LPU83_3776, Putative lipoprotein in Rhizobium favelukesii

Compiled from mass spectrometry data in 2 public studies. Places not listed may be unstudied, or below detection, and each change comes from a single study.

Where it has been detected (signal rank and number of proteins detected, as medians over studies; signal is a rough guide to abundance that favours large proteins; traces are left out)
  cultured cells | rank 570 of 3300 (1 study)

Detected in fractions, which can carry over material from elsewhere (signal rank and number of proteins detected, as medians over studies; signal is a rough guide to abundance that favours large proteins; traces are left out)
  cultured cells, membranes | rank 420 of 2800 (1 study)
  cultured cells, cytosol | rank 390 of 1800 (1 study)